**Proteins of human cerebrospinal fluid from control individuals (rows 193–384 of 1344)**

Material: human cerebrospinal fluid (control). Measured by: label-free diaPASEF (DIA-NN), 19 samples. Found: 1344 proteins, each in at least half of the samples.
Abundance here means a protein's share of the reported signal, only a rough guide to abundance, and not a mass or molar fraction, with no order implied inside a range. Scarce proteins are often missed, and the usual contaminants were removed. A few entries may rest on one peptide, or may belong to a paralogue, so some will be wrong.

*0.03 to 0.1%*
- Actin, cytoplasmic 1 (ACTB) [P60709]
- Adhesion G protein-coupled receptor L1 (ADGRL1) [O94910]
- Agrin (AGRN) [O00468]
- Apolipoprotein C-III (APOC3) [P02656]
- Complement C2 (C2) [P06681]
- Complement C5 (C5) [P01031]
- Complement component C6 (C6) [P13671]
- CCN family member 3 (CCN3) [P48745]
- Contactin-2 (CNTN2) [Q02246]
- Collagen alpha-1(I) chain (COL1A1) [P02452]
- Collagen alpha-2(I) chain (COL1A2) [P08123]
- Cartilage acidic protein 1 (CRTAC1) [Q9NQ79]
- Macrophage colony-stimulating factor 1 (CSF1) [P09603]
- Protein CutA (CUTA) [O60888]
- Dystroglycan 1 (DAG1) [Q14118]
- Endonuclease domain-containing 1 protein (ENDOD1) [O94919]
- Fibulin-5 (FBLN5) [Q9UBX5]
- Fibroblast growth factor receptor 1 (FGFR1) [P11362]
- Ganglioside GM2 activator (GM2A) [P17900]
- Aspartate aminotransferase, cytoplasmic (GOT1) [P17174]
- Basement membrane-specific heparan sulfate proteoglycan core protein (HSPG2) [P98160]
- ICOS ligand (ICOSLG) [O75144]
- Immunoglobulin heavy constant mu (IGHM) [P01871]
- Immunoglobulin heavy variable 1-3 (IGHV1-3) [A0A0C4DH29]
- Probable non-functional immunoglobulin heavy variable 3-35 (IGHV3-35) [A0A0C4DH35]
- Immunoglobulin heavy variable 3-49 (IGHV3-49) [A0A0A0MS15]
- Immunoglobulin kappa variable 2D-30 (IGKV2D-30) [A0A075B6S6]
- Immunoglobulin kappa variable 3-20 (IGKV3-20) [P01619]
- Immunoglobulin superfamily containing leucine-rich repeat protein (ISLR) [O14498]
- Immunoglobulin J chain (JCHAIN) [P01591]
- Lymphocyte antigen 6H (LY6H) [O94772]
- Cell surface glycoprotein MUC18 (MCAM) [P43121]
- MAM domain-containing glycosylphosphatidylinositol anchor protein 1 (MDGA1) [Q8NFP4]
- Malate dehydrogenase, cytoplasmic (MDH1) [P40925]
- Multiple epidermal growth factor-like domains protein 8 (MEGF8) [Q7Z7M0]
- Microfibril-associated glycoprotein 4 (MFAP4) [P55083]
- Neural proliferation differentiation and control protein 1 (NPDC1) [Q9NQX5]
- Phosphatidylethanolamine-binding protein 4 (PEBP4) [Q96S96]
- Pyruvate kinase PKM (PKM) [P14618]
- Plexin domain-containing protein 2 (PLXDC2) [Q6UX71]
- Serum paraoxonase/arylesterase 1 (PON1) [P27169]
- Glutaminyl-peptide cyclotransferase (QPCT) [Q16769]
- Retinoic acid receptor responder protein 2 (RARRES2) [Q99969]
- Selenoprotein P (SELENOP) [P49908]
- Neuroserpin (SERPINI1) [Q99574]
- Seizure protein 6 homolog (SEZ6) [Q53EL9]
- Tyrosine-protein phosphatase non-receptor type substrate 1 (SIRPA) [P78324]
- SLIT and NTRK-like protein 1 (SLITRK1) [Q96PX8]
- SPARC (SPARC) [P09486]
- Extracellular sulfatase Sulf-2 (SULF2) [Q8IWU5]
- Sushi domain-containing protein 5 (SUSD5) [O60279]
- Metalloproteinase inhibitor 2 (TIMP2) [P16035]
- Talin-1 (TLN1) [Q9Y490]
- Tumor necrosis factor receptor superfamily member 21 (TNFRSF21) [O75509]

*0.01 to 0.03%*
- Beta-actin-like protein 2 (ACTBL2) [Q562R1]
- CD166 antigen (ALCAM) [Q13740]
- Fructose-bisphosphate aldolase A (ALDOA) [P04075]
- Fructose-bisphosphate aldolase C (ALDOC) [P09972]
- Angiogenin (ANG) [P03950]
- Apolipoprotein C-II (APOC2) [P02655]
- Ecto-ADP-ribosyltransferase 3 (ART3) [Q13508]
- Attractin (ATRN) [O75882]
- Brain acid soluble protein 1 (BASP1) [P80723]
- UPF0764 protein C16orf89 (C16orf89) [Q6UX73]
- Complement component C8 alpha chain (C8A) [P07357]
- Complement component C8 beta chain (C8B) [P07358]
- Complement component C8 gamma chain (C8G) [P07360]
- Cell adhesion molecule 1 (CADM1) [Q9BY67]
- Cell adhesion molecule 2 (CADM2) [Q8N3J6]
- Calmodulin-1 (CALM1) [P0DP23]
- Calreticulin (CALR) [P27797]
- Cocaine- and amphetamine-regulated transcript protein (CARTPT) [Q16568]
- Cerebellin-3 (CBLN3) [Q6UW01]
- Cerebellin-4 (CBLN4) [Q9NTU7]
- Cholecystokinin (CCK) [P06307]
- T-complex protein 1 subunit theta (CCT8) [P50990]
- Scavenger receptor cysteine-rich type 1 protein M130 (CD163) [Q86VB7]
- Complement decay-accelerating factor (CD55) [P08174]
- Cadherin-4 (CDH4) [P55283]
- Complement factor H-related protein 1 (CFHR1) [Q03591]
- Complement factor H-related protein 2 (CFHR2) [P36980]
- Cell growth regulator with EF hand domain protein 1 (CGREF1) [Q99674]
- Contactin-associated protein-like 4 (CNTNAP4) [Q9C0A0]
- Carboxypeptidase B2 (CPB2) [Q96IY4]
- Carboxypeptidase Q (CPQ) [Q9Y646]
- Macrophage colony-stimulating factor 1 receptor (CSF1R) [P07333]
- Chondroitin sulfate proteoglycan 5 (CSPG5) [O95196]
- Cathepsin B (CTSB) [P07858]
- Procathepsin L (CTSL) [P07711]
- C-X-C motif chemokine 16 (CXCL16) [Q9H2A7]
- Decorin (DCN) [P07585]
- Desmocollin-2 (DSC2) [Q02487]
- Extracellular matrix protein 2 (ECM2) [O94769]
- EGF-containing fibulin-like extracellular matrix protein 2 (EFEMP2) [O95967]
- Exostosin-like 2 (EXTL2) [Q9UBQ6]
- Coagulation factor V (F5) [P12259]
- Protocadherin Fat 2 (FAT2) [Q9NYQ8]
- Fibulin-2 (FBLN2) [P98095]
- Fibromodulin (FMOD) [Q06828]
- Follistatin-related protein 4 (FSTL4) [Q6MZW2]
- Tissue alpha-L-fucosidase (FUCA1) [P04066]
- Glyceraldehyde-3-phosphate dehydrogenase (GAPDH) [P04406]
- GDNF family receptor alpha-2 (GFRA2) [O00451]
- N-acetylglucosamine-1-phosphotransferase subunit gamma (GNPTG) [Q9UJJ9]
- Metabotropic glycine receptor (GPR158) [Q5T848]
- Prosaposin receptor GPR37 (GPR37) [O15354]
- Factor VII-activating protease (HABP2) [Q14520]
- HBA2
- Hemoglobin subunit beta (HBB) [P68871]
- Insulin-like growth factor-binding protein complex acid labile subunit (IGFALS) [P35858]
- Insulin-like growth factor-binding protein 4 (IGFBP4) [P22692]
- Insulin-like growth factor-binding protein 5 (IGFBP5) [P24593]
- Immunoglobulin heavy variable 3-15 (IGHV3-15) [A0A0B4J1V0]
- Probable non-functional immunoglobulin heavy variable 3-38 (IGHV3-38) [A0A0C4DH36]
- Immunoglobulin heavy variable 3-43 (IGHV3-43) [A0A0B4J1X8]
- Immunoglobulin heavy variable 3-72 (IGHV3-72) [A0A0B4J1Y9]
- Immunoglobulin heavy variable 4-34 (IGHV4-34) [P06331]
- Immunoglobulin heavy variable 5-51 (IGHV5-51) [A0A0C4DH38]
- Probable non-functional immunoglobulin kappa variable 3-7 (IGKV3-7) [A0A075B6H7]
- Immunoglobulin kappa variable 3D-15 (IGKV3D-15) [A0A087WSY6]
- Immunoglobulin kappa variable 6D-21 (IGKV6D-21) [A0A0A0MT36]
- Immunoglobulin lambda variable 1-51 (IGLV1-51) [P01701]
- Immunoglobulin lambda variable 3-19 (IGLV3-19) [P01714]
- Immunoglobulin superfamily member 21 (IGSF21) [Q96ID5]
- Immunoglobulin superfamily member 8 (IGSF8) [Q969P0]
- Inter-alpha-trypsin inhibitor heavy chain H1 (ITIH1) [P19827]
- Inter-alpha-trypsin inhibitor heavy chain H5 (ITIH5) [Q86UX2]
- Integral membrane protein 2B (ITM2B) [Q9Y287]
- Leucine-rich repeat and immunoglobulin-like domain-containing nogo receptor-interacting protein 1 (LINGO1) [Q96FE5]
- Vesicular integral-membrane protein VIP36 (LMAN2) [Q12907]
- Leucine-rich repeat-containing protein 4B (LRRC4B) [Q9NT99]
- Latent-transforming growth factor beta-binding protein 2 (LTBP2) [Q14767]
- Lymphocyte antigen 75 (LY75) [O60449]
- Lysozyme C (LYZ) [P61626]
- Mannosyl-oligosaccharide 1,2-alpha-mannosidase IA (MAN1A1) [P33908]
- Alpha-mannosidase 2x (MAN2A2) [P49641]
- Microtubule-associated protein 2 (MAP2) [P11137]
- Multiple epidermal growth factor-like domains protein 10 (MEGF10) [Q96KG7]
- Migration and invasion enhancer 1 (MIEN1) [Q9BRT3]
- 72 kDa type IV collagenase (MMP2) [P08253]
- Metallothionein-1E (MT1E) [P04732]
- Metallothionein-3 (MT3) [P25713]
- Neogenin (NEO1) [Q92859]
- Neurofascin (NFASC) [O94856]
- Neuronal pentraxin-2 (NPTX2) [P47972]
- NRXN1
- Netrin-G1 (NTNG1) [Q9Y2I2]
- BDNF/NT-3 growth factors receptor (NTRK2) [Q16620]
- Nucleobindin-1 (NUCB1) [Q02818]
- Osteomodulin (OMD) [Q99983]
- Oligodendrocyte-myelin glycoprotein (OMG) [P23515]
- Polyadenylate-binding protein-interacting protein 1 (PAIP1) [Q9H074]
- Protocadherin-1 (PCDH1) [Q08174]
- 5'-3' exonuclease PLD3 (PLD3) [Q8IV08]
- Plexin-B2 (PLXNB2) [O15031]
- Prepronociceptin (PNOC) [Q13519]
- Protein O-linked-mannose beta-1,2-N-acetylglucosaminyltransferase 1 (POMGNT1) [Q8WZA1]
- Peptidyl-prolyl cis-trans isomerase B (PPIB) [P23284]
- Glucosidase 2 subunit beta (PRKCSH) [P14314]
- Proline-rich transmembrane protein 3 (PRRT3) [Q5FWE3]
- Receptor-type tyrosine-protein phosphatase gamma (PTPRG) [P23470]
- Receptor-type tyrosine-protein phosphatase S (PTPRS) [Q13332]
- Receptor-type tyrosine-protein phosphatase zeta (PTPRZ1) [P23471]
- Dihydropteridine reductase (QDPR) [P09417]
- Sulfhydryl oxidase 1 (QSOX1) [O00391]
- Regulator of G-protein signaling protein-like (RGSL1) [A5PLK6]
- Ribonuclease 4 (RNASE4) [P34096]
- Ribonuclease T2 (RNASET2) [O00584]
- Reticulon-4 receptor-like 2 (RTN4RL2) [Q86UN3]
- Semaphorin-3G (SEMA3G) [Q9NS98]
- Kallistatin (SERPINA4) [P29622]
- Plasma serine protease inhibitor (SERPINA5) [P05154]
- Thyroxine-binding globulin (SERPINA7) [P05543]
- Seizure 6-like protein (SEZ6L) [Q9BYH1]
- Seizure 6-like protein 2 (SEZ6L2) [Q6UXD5]
- Protein shisa-6 (SHISA6) [Q6ZSJ9]
- SIRPB1
- Amino acid transporter heavy chain SLC3A2 (SLC3A2) [P08195]
- Antileukoproteinase (SLPI) [P03973]
- Acid sphingomyelinase-like phosphodiesterase 3b (SMPDL3B) [Q92485]
- Superoxide dismutase [Mn], mitochondrial (SOD2) [P04179]
- Testican-1 (SPOCK1) [Q08629]
- Spondin-1 (SPON1) [Q9HCB6]
- Somatostatin (SST) [P61278]
- Beta-galactoside alpha-2,6-sialyltransferase 2 (ST6GAL2) [Q96JF0]
- Transforming growth factor-beta-induced protein ig-h3 (TGFBI) [Q15582]
- Torsin-1A (TOR1A) [O14656]
- Transitional endoplasmic reticulum ATPase (VCP) [P55072]
- V-set and transmembrane domain-containing protein 2A (VSTM2A) [Q8TAG5]
- V-set and transmembrane domain-containing protein 2B (VSTM2B) [A6NLU5]
- WAP four-disulfide core domain protein 1 (WFDC1) [Q9HC57]
- WAP, Kazal, immunoglobulin, Kunitz and NTR domain-containing protein 2 (WFIKKN2) [Q8TEU8]